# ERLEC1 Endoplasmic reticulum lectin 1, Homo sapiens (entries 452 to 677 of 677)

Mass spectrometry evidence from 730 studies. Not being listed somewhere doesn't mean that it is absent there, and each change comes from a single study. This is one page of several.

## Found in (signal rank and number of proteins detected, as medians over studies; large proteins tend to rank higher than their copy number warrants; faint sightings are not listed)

  Panc-1 cells | no. 4000 of 6600 (5 studies, 2800 to 5200)
  MCF10A cells | no. 4000 of 6800 (4 studies, 3000 to 4100)
  CD4+CCR6+ T cells | no. 3500 of 5000 (1 study)
  LS174T cells | no. 3800 of 6000 (1 study)
  jejunal mucosa | no. 4000 of 6400 (1 study)
  MEG-01 cells | no. 4300 of 7300 (2 studies, 4200 to 4400)
  MAST109 cells | no. 4700 of 8700 (1 study)
  MM6 cells | no. 3900 of 5900 (1 study)
  SK-N-BE(2) cells | no. 4400 of 7600 (1 study)
  HEL92.1.7 cells | no. 3900 of 5800 (1 study)
  BE(2)-C cells | no. 4400 of 7400 (1 study)
  jejunal enteroids | no. 4200 of 6700 (1 study)
  MIA PaCa-2 cells | no. 4200 of 6900 (4 studies, 3100 to 4300)
  Ewing sarcoma xenograft tumors (Homo sapiens with Mus musculus) | no. 3800 of 5600 (1 study)
  KCNR cells | no. 4800 of 8700 (1 study)
  GP2d cells | no. 4200 of 6700 (1 study)
  kidney cortex | no. 4000 of 6200 (1 study)
  Merkel cell carcinoma xenograft tumor (Homo sapiens with Mus musculus) | no. 5300 of 11000 (1 study)
  SIG-M5 cells | no. 3900 of 5800 (1 study)
  HaCaT cells | no. 4700 of 8400 (3 studies, 3000 to 5300)
  HAP1 cells | no. 4400 of 7200 (6 studies, 2100 to 5000)
  LPS141 cells | no. 4200 of 6600 (1 study)
  OCI-AML2 cells | no. 4100 of 6100 (1 study)
  OV81.2 cells | no. 4400 of 7200 (1 study)
  trophectoderm-like cells | no. 4900 of 8600 (1 study)
  ME-1 cells | no. 4000 of 5800 (1 study)
  KG-1a cells | no. 4100 of 6000 (1 study)
  medulloblastoma | no. 4600 of 7700 (2 studies, 4400 to 4900)
  left ventricle | no. 4200 of 6200 (3 studies, 3100 to 4400)
  ovarian clear cell carcinoma cells | no. 4200 of 6100 (1 study)
  KM12C cells | no. 4400 of 6800 (1 study)
  SKM-1 cells | no. 4200 of 6000 (1 study)
  HEK293 Flp-In cells | no. 5000 of 8400 (1 study)
  medulloblastoma tumor | no. 5000 of 8300 (1 study)
  SW620 cells | no. 4500 of 6800 (3 studies, 3200 to 4600)
  CD8+ CAR-T cells | no. 4400 of 6400 (1 study)
  colon organoids | no. 4800 of 7400 (1 study)
  H460 cells | no. 4500 of 6500 (1 study)
  BLM cells | no. 4900 of 7700 (1 study)
  induced pluripotent stem cells | no. 4900 of 7700 (8 studies, middle half 4100 to 5300)
  KM12SM cells | no. 4600 of 6700 (1 study)
  K029A cells | no. 4600 of 6600 (1 study)
  SEM cells | no. 5100 of 8100 (1 study)

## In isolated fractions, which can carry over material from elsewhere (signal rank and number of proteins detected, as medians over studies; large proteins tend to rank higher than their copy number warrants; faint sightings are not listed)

  retinal pigment epithelium, mitochondria-enriched fraction | no. 230 of 4100 (1 study)
  myeloma plasma cells, cell surface | no. 170 of 2000 (1 study)
  HEK293T cells, REEP5-positive ER membrane vesicles | no. 320 of 3700 (1 study)
  fibroblasts, mitochondria | no. 370 of 2300 (1 study)
  HEK293T cells, SEC61b-positive ER membrane vesicles | no. 420 of 1700 (1 study)
  plasma cells, cell surface | no. 610 of 3500 (1 study)
  hippocampus, lysis buffer extract | no. 800 of 4300 (1 study)
  metastatic melanoma tissue, extracellular vesicles | no. 950 of 6000 (1 study)
  HEK293T cells, microsomes | no. 1000 of 6400 (1 study)
  NB-EBC1 cells, plasma membrane | no. 920 of 5000 (1 study)
  RPMI 8226 cells, cell surface | no. 640 of 2400 (1 study)
  neuroblastoma xenograft, plasma membrane | no. 920 of 4400 (1 study)
  MDA-MB-231 cells, membranes | no. 1000 of 4300 (1 study)
  K562 cells, mitochondria | no. 880 of 3100 (1 study)
  AMO-1 cells, cell surface | no. 930 of 3400 (1 study)
  Kelly cells, plasma membrane | no. 930 of 3400 (1 study)
  fibroblasts, organelles | no. 1400 of 6700 (1 study)
  fibroblasts, organelles (Homo sapiens with Murine respirovirus) | no. 1400 of 6700 (1 study)
  glioblastoma cells, mitochondria-associated membranes | no. 1500 of 7500 (1 study)
  engineered vascular tissue, ECM-enriched extract (guanidine) | no. 1800 of 7800 (1 study)
  engineered vascular tissue, soluble extract | no. 1900 of 8100 (1 study)

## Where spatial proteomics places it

  endoplasmic reticulum | U2OS cells, Flp-In 293 cells, MRC-5 cells, fibroblasts, HFFF2 cells, liver, HEK293 cells, SGBS adipocytes, THP-1 cells, iNeurons, CFBE41o- cells, A549 cells

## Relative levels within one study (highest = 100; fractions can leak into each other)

  central nervous system cancer cell lines 100, autonomic ganglia cancer cell lines 88, upper aerodigestive tract cancer cell lines 85, liver cancer cell lines 77, down to haematopoietic and lymphoid cancer cell lines 48
  foreskin fibroblasts 100, induced pluripotent stem cells 30, embryoid bodies 29
  foreskin fibroblasts 100, embryoid bodies 58, embryonic stem cells 50
  foreskin fibroblasts 100, embryoid bodies 56, embryonic stem cells 52
  HL-60 cells 100, NB4 cells 53, ML-2 cells 52, Kasumi-1 cells 51, down to RS4;11 cells 14
  TALL-104 cells 100, COG-LL-355h cells 79, COG-LL-394h cells 73, MHH-CALL-3 cells 66, down to HPB-ALL cells 30
  TT cells 100, SU.86.86 cells 55, COR-L24 cells 43, KYSE-270 cells 28
  iPSC-derived endothelial cells 100, HUVEC 66, induced pluripotent stem cells 25
  RPE1 cells 100, U2OS cells 92, HEK293T cells 42, HCT116 cells 42
  PLC/PRF/5 cells 100, SNU-182 cells 92, HepG2 cells 79, Huh7 cells 67, down to PH5CH hepatocytes 24
  SK-MEL-2 cells 100, A431 cells 83, NCI-H2030 cells 82, NCI-H1975 cells 73, down to LPS141 cells 38
  AsPC-1 cells 100, Panc 10.05 cells 86, PANC-1 cells 85, HPAC cells 51, down to MIA PaCa-2 cells 21
  PLC/PRF/5 cells 100, SNU-182 cells 91, HepG2 cells 79, Huh7 cells 67, down to PH5CH-LTm cells 19
  fractions of neural stem cells: nucleus 100, whole 54, cytosol 38
  NOMO-1 cells 100, MOLM-16 cells 87, K562 cells 49
  fractions of HEK293T cells: REEP5-positive ER membrane vesicles 100, microsomes 25, whole 20
  fractions of HEK293T cells: SEC61b-positive ER membrane vesicles 100, microsomes 25, whole 20
  fractions of MDA-MB-231 cells: motile vesicles 100, large extracellular vesicles 85, blebbisomes 62, small extracellular vesicles 4

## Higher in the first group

  human 1BR3-hTERT immortalized fibroblasts | 6 Gy irradiation (48 h) vs untreated, in PBRM1 knockout cells | 1.5× (n=2)
  human 22Rv1 prostate cancer cells vs human RWPE-1 benign prostate epithelial cells | 22Rv1 prostate cancer cells vs benign RWPE-1 cells, both in MEM | 1.9× (n=3)
  BRAF-inhibitor-resistant human A375R melanoma cells selected with PLX4032 vs human A375 melanoma cells | BRAF-inhibitor-resistant A375R vs parental A375, both DMSO-treated | 1.5× (n=4)
  human A673 Ewing sarcoma cells with doxycycline-inducible EWSR1-FLI1 shRNA | doxycycline-induced EWSR1-FLI1 knockdown vs untreated | 1.5× (n=3)
  adrenal gland tissue from children | adrenocortical tumour vs normal adrenal tissue | 1.5× (n=32)
  primary B cells isolated from human peripheral blood and cultured | EBV infection (14 days) vs uninfected | 2× (n=3)
  primary B cells isolated from human peripheral blood and cultured | EBV infection (28 days) vs uninfected | 2.4× (n=3)
  human bone marrow-derived mesenchymal stromal cells expanded in culture | adipogenic differentiation (14 days) vs undifferentiated | 2.4× (n=5)
  primary human coronary artery endothelial cells cultured for 7 days | 1% O2 vs 20% O2 for 7 days | 1.9× (n=5)
  10-week cortical organoids differentiated from human induced pluripotent stem cells vs human induced pluripotent stem cells (UCLiOO017-A-1 line) | cortical organoids (IDMA medium) vs undifferentiated iPSCs | 5× (n=3)
  10-week cortical organoids differentiated from human induced pluripotent stem cells vs human induced pluripotent stem cells (UCLiOO017-A-1 line) | cortical organoids (BrainPhys medium) vs undifferentiated iPSCs | 6.1× (n=3)
  cultured human cells (FamC set) | Torin plus ATR inhibitor vs Torin alone | 1.5× (n=4)
  cultured human cells (FamB set) | Torin plus ATR inhibitor vs Torin alone | 1.5× (n=4)
  human neocortex-derived neuroepithelial stem cell cultures | 120 days of differentiation vs undifferentiated stem cells | 3.2× (n=2)
  human GSC456 glioblastoma stem cells | YRDC knockdown vs control knockdown, both in high threonine medium | 1.3× (n=4)
  human Flp-In T-REx HEK293 cells inducibly expressing V5-FLAG-tagged GCase or empty vector | E326K GCase overexpression vs empty vector | 1.3× (n=2)
  human HMC3 microglial cells | narciclasine (24 h) vs DMSO | 1.6× (n=3)
  human HMC3 microglial cells | Torin2 (24 h) vs DMSO | 1.6× (n=3)
  human HT-1080 fibrosarcoma cells | RSL3 vs vehicle (DMSO) | 1.4× (n=3)
  human HT29 colorectal cancer cells | PHD2 and GSTP1 double knockout vs control | 1.7× (n=3)
  human hTERT RPE-1 retinal pigment epithelial cells | ionizing radiation-induced senescence vs proliferating cells | 1.5× (n=4)
  human imBMEP-A immortalized bone marrow erythroid progenitor cells | day 7 vs day 0 of differentiation | 1.9× (n=8)
  proliferative early-passage human IMR90 lung fibroblasts | Inflachromene (5 days) vs untreated | 1.7× (n=3)
  proliferative early-passage human IMR90 lung fibroblasts | DMAG-17 (3 days) vs untreated | 1.5× (n=3)
  induced hepatocytes differentiated from human iPSCs in culture vs human induced pluripotent stem cells | induced hepatocytes vs iPSCs, both control | 1.5× (n=5)
  human hiPSC-derived Ngn2-induced neurons vs human hiPSCs | Ngn2-induced neurons (18 days) vs hiPSCs | 4.3× (n=2)
  H9 human embryonic stem cells differentiating into induced neurons by NGN2 induction | day 8 vs day 0 of neuronal differentiation | 1.4× (n=2)
  H9 human embryonic stem cells differentiating into induced neurons by NGN2 induction | day 10 vs day 0 of neuronal differentiation | 1.5× (n=2)
  H9 human embryonic stem cells differentiating into induced neurons by NGN2 induction | day 12 vs day 0 of neuronal differentiation | 1.5× (n=2)
  human H9 embryonic stem cell-derived induced neurons at day 20 of differentiation | ATG12 knockout vs wild type | 1.3× (n=4)
  human iPSC-derived cells carrying doxycycline-inducible NGN2, cultured feeder-free | day 7 of neuronal induction vs undifferentiated iPSCs | 2.3× (n=3)
  human iPSC-derived cells carrying doxycycline-inducible NGN2, cultured feeder-free | day 14 of neuronal induction vs undifferentiated iPSCs | 2.7× (n=3)
  human iPSC-derived endothelial cells vs human induced pluripotent stem cells | iPSC-derived endothelial cells (day 21) vs undifferentiated iPSCs | 4× (n=3)
  human induced pluripotent stem cells differentiated into keratinocytes in culture | day 17 of differentiation vs day 0 | 2.2× (n=5)
  human KOLF2.1J iPSCs differentiated into neurons in culture | day 7 of neuronal differentiation vs undifferentiated iPSCs | 2× (n=5)
  human KOLF2.1J iPSCs differentiated into neurons in culture | day 10 of neuronal differentiation vs undifferentiated iPSCs | 1.8× (n=5)
  human KOLF2.1J iPSCs differentiated into neurons in culture | day 14 of neuronal differentiation vs undifferentiated iPSCs | 2× (n=5)
  human KOLF2.1J iPSCs differentiated into neurons in culture | day 21 of neuronal differentiation vs undifferentiated iPSCs | 2.1× (n=5)
  human KOLF2.1J iPSCs differentiated into neurons in culture | day 28 of neuronal differentiation vs undifferentiated iPSCs | 1.8× (n=5)
  human Ff-I01 iPSCs differentiated into hepatocyte-like cells in 2D culture | day 4 of differentiation vs day 0 iPSCs | 1.4× (n=2)
  human Ff-I01 iPSCs differentiated into hepatocyte-like cells in 2D culture | day 7 of differentiation vs day 0 iPSCs | 3.1× (n=3)
  human Ff-I01 iPSCs differentiated into hepatocyte-like cells in 2D culture | day 9 of differentiation vs day 0 iPSCs | 2.2× (n=3)
  human Ff-I01 iPSCs differentiated into hepatocyte-like cells in 2D culture | day 11 of differentiation vs day 0 iPSCs | 2.7× (n=3); this study has 3 more such comparisons
  human Jurkat T cells | activation for 18 h vs unstimulated | 1.6× (n=3)
  human K029A melanoma cells | pitavastatin (24 h) vs DMSO, in BRAF-inhibitor resistant cells | 1.4× (n=3)
  human K562 cells with SNORD127 gene inactivated | PMA vs untreated, in SNORD127-inactivated cells | 1.7× (n=3)
  human K562 cells with SNORD98 gene inactivated | PMA vs untreated, in SNORD98-inactivated cells | 1.9× (n=4)
  immortalized human KM155C25 skeletal muscle satellite cells | differentiation day 4 (96 h) vs proliferating myoblasts (day -1) | 1.5× (n=3)
  formalin-fixed paraffin-embedded liver tissue from patients with hepatocellular carcinoma | lymphocyte-rich hepatocellular carcinoma vs adjacent normal tissue | 1.6× (n=13)
  immune cell-depleted cell pellets (tumor, hepatocyte and stromal cells) from liver tissue of patients with hepatocellular carcinoma | hepatocellular carcinoma tumor vs adjacent non-tumorous liver | 2.3× (n=29)
  human LNCaP prostate cancer cells vs human RWPE-1 benign prostate epithelial cells | LNCaP prostate cancer cells vs benign RWPE-1 cells, both in MEM | 1.6× (n=3)
  human LNCaP cells grown in charcoal-stripped serum medium | 10 nM R1881 vs ethanol vehicle | 4.1× (n=3)
  human LNCaP cells | compound T (48 h) vs DMSO | 1.8× (n=3)
  human LUHMES cells differentiated towards neurons in culture | day 15 of differentiation vs day 0, wild type | quantified only in WT day 15 (n=3)
  membrane proteins from human lung adenocarcinoma cell lines | CL1-5 cell line vs CL1-0 cell line | 2.3× (n=3)
  human MCF10A cells | TGF-β1 (10 days) vs untreated | 1.9× (n=2)
  human MCF-7 breast cancer cells | FGF2 (24 h) vs control | 1.6× (n=3)
  human MCF-7 breast cancer cells | FGF4 (24 h) vs control | 1.9× (n=3)
  human MDA-MB-231 breast cancer cells | palbociclib (7 days) vs DMSO, in serum-containing medium | 1.7× (n=2)
  human MDA-MB-231 breast cancer cells | palbociclib (7 days) vs DMSO, serum-free medium for the last 24 h | 1.5× (n=3)
  human MDA-MB-231 triple-negative breast cancer cells | radioresistant vs parental (radiosensitive) | 1.8× (n=3)
  Mel-167 circulating melanoma tumor cell line with doxycycline-inducible CTTN shRNA | doxycycline-induced CTTN knockdown vs uninduced | 1.6× (n=3)
  human MM.1S multiple myeloma cells | E14 (1 µM, 18 h) vs DMSO | 1.5× (n=4)
  human pancreatic ductal adenocarcinoma cells | JWJ-01-306 (5 days) vs DMSO | 1.8× (n=3)
  pancreatic cells differentiated in vitro from human embryonic stem cell line HUES8 | day 59 duct-like organoids vs day 13 pancreatic progenitors | 1.7× (n=3)
  human PaTu-8902 pancreatic cancer cells | 500 nM brequinar (7 days) vs DMSO | 1.3× (n=3)
  human PC3 prostate cancer cells vs human RWPE-1 benign prostate epithelial cells | PC3 prostate cancer cells vs benign RWPE-1 cells, both in MEM | 2.3× (n=3)
  human PC3 cells | compound T (48 h) vs DMSO | 1.5× (n=3)
  human ReNcell neural stem cells differentiated into neurons | day 3 vs day 0 of neuronal induction, 2D culture | 1.5× (n=2)
  human ReNcell neural stem cells differentiated into neurons | day 8 vs day 0 of neuronal induction, 2D culture | 2.1× (n=2)
  human ReNcell neural stem cells differentiated into neurons | day 18 vs day 0 of neuronal induction, 2D culture | 2× (n=2)
  human ReNcell neural stem cells differentiated into neurons | day 8 vs day 0 of neuronal induction, 3D culture | 1.6× (n=2)
  human ReNcell neural stem cells differentiated into neurons | day 18 vs day 0 of neuronal induction, 3D culture | 1.8× (n=2)
  in vitro differentiated human SGBS adipocytes | 10 µM TBBPA vs DMSO (8 days) | 1.8× (n=4)
  human SH-SY5Y neuroblastoma cells | differentiated vs undifferentiated, wild type | 1.5× (n=3)
  human SH-SY5Y neuroblastoma cells | retinoic acid in 10% FBS for 6 days vs undifferentiated | 1.9× (n=3)
  human SH-SY5Y neuroblastoma cells | retinoic acid then retinoic acid plus TPA in 10% FBS for 6 days vs undifferentiated | 2.7× (n=3)
  human SH-SY5Y neuroblastoma cells | retinoic acid in 3% FBS for 6 days vs undifferentiated | 1.6× (n=3)
  human SH-SY5Y neuroblastoma cells | retinoic acid then retinoic acid plus TPA in 3% FBS for 6 days vs undifferentiated | 2.3× (n=3)
  full-thickness skin biopsies from leg wounds of healthy older adults | 2 days after wounding vs 1 day after wounding | 1.7× (n=14)
  full-thickness skin biopsies from leg wounds of healthy older adults | 7 days after wounding vs 1 day after wounding | 1.4× (n=14)
  human SW1222 colorectal cancer cells | hypoxia vs normoxia, both at pH 6.4 | 1.5× (n=3)
  human SW1222 colorectal cancer cells | acidic pH 6.4 vs pH 7.4, both in hypoxia | 1.8× (n=3)
  human THP-1 cells | Semliki Forest virus infection vs mock | 1.8× (n=4)
  PMA-differentiated human THP-1 macrophages | MVA infection (12 h) vs mock-infected (12 h) | 1.6× (n=2)
  PMA-differentiated human THP-1 macrophages | MVA infection with cytosine arabinoside (12 h) vs mock-infected (12 h) | 1.5× (n=2)
  human naive pluripotent stem cells differentiated in 2D culture toward trophectoderm | 2% DMSO vs N2B27 medium without DMSO | 1.7×
  human U-2 OS osteosarcoma cells | CPSF6 knockdown vs non-silencing control, both at 37 °C | 1.8× (n=4)
  human U-2 OS osteosarcoma cells | CPSF6 knockdown vs non-silencing control, both at 39 °C | 1.8× (n=4)

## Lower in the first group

  primary B cells isolated from human peripheral blood and cultured | EBV infection (2 days) vs uninfected | 1.3× (n=3)
  microdissected parenchymal regions of pancreas from pancreatic ductal adenocarcinoma patients | neoplastic parenchyma vs histologically healthy acinar parenchyma | 2.6× (n=9)
  human induced pluripotent stem cells 201B7 vs human dermal fibroblasts HDF1388 in culture | iPSC 201B7 vs parental dermal fibroblasts | 6.9× (n=3)
  human K029A melanoma cells | pitavastatin plus GGPP vs pitavastatin alone, in BRAF-inhibitor resistant cells | 1.4× (n=3)
  kidney organoids differentiated from human induced pluripotent stem cells | day 34 vs day 22 of differentiation | 1.7× (n=3)
  human MDA-MB-231 triple-negative breast cancer cells | cisplatin-resistant vs cisplatin-sensitive | 2× (n=3)
  human OE33 oesophageal adenocarcinoma cells | radioresistant OE33R vs parental radiosensitive OE33P | 2.2× (n=4)
  formalin-fixed paraffin-embedded pancreas tissue from people | acinar cell carcinoma vs normal | 1.6× (n=9)
  formalin-fixed paraffin-embedded pancreas tissue from people | pancreatoblastoma vs normal | 6.7× (n=9)
  formalin-fixed paraffin-embedded pancreas tissue from people | pancreatic ductal adenocarcinoma vs normal | 4.3× (n=9)
  formalin-fixed paraffin-embedded pancreas tissue from people | pancreatoblastoma vs acinar cell carcinoma | 4.3× (n=10)
  human induced pluripotent stem cell-derived retinal pigment epithelium monolayers | 48 h after enzymatic dissociation vs undissociated monolayer | 1.4× (n=3)
  human RPE1 cells arrested in G1 with palbociclib | enlarged cells vs contact-inhibited cells, both in palbociclib for 6 days | 1.3× (n=3)
  chromatin fraction of human U2OS cells | H2O2 (60 min) vs untreated | 2.4× (n=4)

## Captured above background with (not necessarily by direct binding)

  anti-FLAG pull-downs from human 293FT cells | FLAG-SPSB1 pull-down vs empty vector pull-down | quantified only in SPSB1 bait (n=4)
  anti-HA pull-downs from human A375 melanoma cells | HA-EDEM2 pull-down vs empty vector pull-down | 10× (n=3)
  anti-HA pull-downs from human A549 cells constitutively expressing HA-tagged proteins | HA-calnexin pull-down vs HA tag alone, mock-infected | quantified only in CNX mock (n=4)
  anti-FLAG pull-downs from human cells expressing FLAG-tagged constructs | RP11-433J24.5 microprotein pull-down vs FLAG control | quantified only in RP11-433J24.5 bait (n=3)
  GFP pull-downs from human cultured epithelial cells | TXNDC15-GFP pull-down vs control IP | 66× (n=2)
  GFP-Trap pull-downs from human HEK-293 T-REx Flp-In cells | GFP-METTL9 pull-down vs GFP alone | quantified only in GFP-METTL9 (n=3)
  anti-FLAG pull-downs from human Flp-In T-REx HEK293 cells inducibly expressing V5-FLAG-tagged GCase or empty vector | wild-type GCase pull-down vs empty vector control | 4.9× (n=2)
  anti-FLAG pull-downs from human Flp-In T-REx HEK293 cells inducibly expressing V5-FLAG-tagged GCase or empty vector | E326K GCase pull-down vs empty vector control | 5.5× (n=2)
  anti-FLAG pull-downs from human Flp-In T-REx HEK293 cells inducibly expressing V5-FLAG-tagged GCase or empty vector | L444P GCase pull-down vs empty vector control | 4.6× (n=2)
  Strep-Tactin pull-downs from human HEK293 Jump-In cells expressing Strep-HA tagged bait | SLC6A8 wild-type pull-down vs GFP alone | quantified only in SLC6A8 WT (n=2)
  anti-FLAG pull-downs from human HEK293T cells co-expressing PLD3 and FICD | PLD3-FLAG pull-down vs untagged PLD3 control | quantified only in PLD3-FLAG bait (n=3)
  anti-myc pull-downs from human HEK293T cells | EMC1-myc (Bpa variants) pull-down vs empty vector control | 4× (n=4)
  human HEK293T cells expressing EMC3-mScarlet epitope-tag constructs | ER-tag anti-HA IP vs control-tag IP | quantified only in ER IP (n=3)
  streptavidin pull-downs of biotinylated proteins from human HEK293 T-REx cells expressing miniTurboID-V5 | PRICKLE2 miniTurboID vs miniTurboID alone | 4.3× (n=5)
  streptavidin pull-downs of biotinylated proteins from human HEK293 T-REx cells expressing miniTurboID-V5 | PRICKLE3 miniTurboID vs miniTurboID alone | 4.1× (n=5)
  anti-HA pull-downs from human Huh7.5 hepatoma cells | HA-tagged VCP pull-down vs empty-vector control pull-down, mock-infected | quantified only in VCP mock (n=5)
  anti-GFP pull-downs from human MCF-7 cells overexpressing GFP-tagged proteins vs anti-GFP pull-downs from human MCF-7 cells overexpressing GFP | GFP-TSPN6 pull-down vs GFP alone | quantified only in GFP-TSPN6 (n=4)
  streptavidin pull-downs from human MDA-MB-468 cells | LOX-BioID pull-down vs control pull-down | quantified only in LOX BioID (n=3)
  streptavidin pull-downs of biotinylated proteins from human MRC-5/hTERT lung fibroblasts expressing TurboID fusions | IFNAR1-TurboID vs Lyn11-GFP-TurboID, no IFN-α2 | quantified only in IFNAR1 0 min (n=2)
  streptavidin pull-downs of biotinylated proteins from human MRC-5/hTERT lung fibroblasts expressing TurboID fusions | IFNAR1-TurboID vs Lyn11-GFP-TurboID, both with IFN-α2 for 20 min | quantified only in IFNAR1 20 min (n=3)
  streptavidin pull-downs of biotinylated proteins from human MRC-5/hTERT lung fibroblasts expressing TurboID fusions | IFNAR1-TurboID vs Lyn11-GFP-TurboID, both with IFN-α2 for 60 min | quantified only in IFNAR1 60 min (n=3)

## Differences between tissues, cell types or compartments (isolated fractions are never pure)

  extracellular vesicles isolated by density gradient from postmortem brain tissue of individuals with Alzheimer's disease | density fraction 7 (mitochondria-enriched EVs) vs fraction 4 (endo-lysosomal-enriched EVs) | 2× higher (n=8)
  Homo sapiens | cancer-associated fibroblasts vs cancer cell lines | 2.9× higher (n=3)
  Homo sapiens CD4+ T cells | membrane/organelle fraction vs cytosol, resting cells | 4.6× higher (n=3)
  Homo sapiens | fibroblasts vs embryonic stem cells | 2.1× higher (n=3)
  Homo sapiens | fibroblasts vs iPSCs | 3.2× higher (n=3)
  Homo sapiens | foreskin fibroblasts vs H9 embryonic stem cells | 2× higher (n=3)
  Homo sapiens | foreskin fibroblasts vs HS980 embryonic stem cells | 1.9× higher (n=3)
  Homo sapiens | HepG2 cells vs PH5CH hepatocytes | 3.2× higher (n=3)
  Homo sapiens | HUVECs vs iPSCs | 2.5× higher (n=3)
  sorted cells of the IDH1-mutant astrocytoma-derived line LGG275 after growth factor withdrawal | CD44-negative GLAST-negative oligodendrocyte-like cells vs CD44-positive GLAST-positive astrocyte-like cells | 1.5× lower (n=3)
  extracellular vesicles from human MDA-MB-231 breast cancer cells | MoVes vs small EVs | 25× higher (n=3)
  human neural stem cells | nucleus vs whole cell input | 1.7× higher (n=4)
  human neural stem cells | nucleus vs cytosol | 2.6× higher (n=4)
  Homo sapiens | hSYN1::dTomato+ neurons vs SOX2::EGFP+ progenitors at day 40 | 1.5× higher (n=3)
  Homo sapiens | hSYN1::dTomato+ neurons vs SOX2::EGFP+ progenitors at day 60 | 1.3× higher (n=3)
  Homo sapiens | ductal organoids vs exocrine tissue | 3.5× lower (n=2)
  Homo sapiens | stroma vs tumor epithelium | 1.9× lower (n=15)
  Homo sapiens | RKO cells vs iPSCs | 1.5× higher (n=3)
  Homo sapiens | skull vs vertebra | 1.5× higher (n=15)